**Sensor-like histidine kinase SenX3 (senX3), Mycobacterium tuberculosis**

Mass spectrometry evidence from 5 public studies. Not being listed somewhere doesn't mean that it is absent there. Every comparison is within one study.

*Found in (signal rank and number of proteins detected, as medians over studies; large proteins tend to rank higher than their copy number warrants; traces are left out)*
cultured cells; no. 1500 of 2300 (4 studies, 620 to 1700)

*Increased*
Mycobacterium tuberculosis H37Ra cells grown in 7H9 medium with OADC; corramycin (0.125x MIC, 5 d) vs DMSO: 1.6× (n=4)

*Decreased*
cell lysate of Mycobacterium tuberculosis clinical isolate S169 cultures; acid stress pH 4.5 vs pH 6.5: 1.9× (n=3)